Metabolites identified across pooled tissues of the silk-cotton tree Bombax ceiba

Bombax ceiba, the red silk-cotton tree, is a large tropical tree used in traditional medicine across South and Southeast Asia. Extracts from several of its tissues were combined and analysed by liquid chromatography with tandem mass spectrometry. Compounds were named by matching their fragment spectra to reference libraries, giving a reference list of metabolites for the species.

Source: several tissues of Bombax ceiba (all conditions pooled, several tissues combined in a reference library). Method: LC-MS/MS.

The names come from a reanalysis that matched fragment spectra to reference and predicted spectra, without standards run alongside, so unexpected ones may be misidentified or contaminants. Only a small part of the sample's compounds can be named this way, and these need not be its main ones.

• 3-[2-O-(4-Hydroxybenzoyl)-beta-D-glucopyranosyl]-2,4,4',6-tetrahydroxybenzophenone
• 5'-Methylthioadenosine
• Aspartic acid
• Choline
• Dihydroactinidiolide
• Glutamic acid
• Isoscoparin
• Loliolide
• Mangiferin
• N6-Threonylcarbamoyladenosine
• Nicotinamide riboside
• Riboflavin
• Spermidine
• Vicenin 2

Mangiferin, a xanthone C-glucoside long associated with Bombax ceiba, appears here alongside a benzophenone glucoside from the same biosynthetic route and the flavone C-glycosides isoscoparin and vicenin 2. Loliolide and dihydroactinidiolide are breakdown products of carotenoids common in plant tissue. Because names come from spectral matching alone, isomers with similar fragment spectra cannot always be told apart.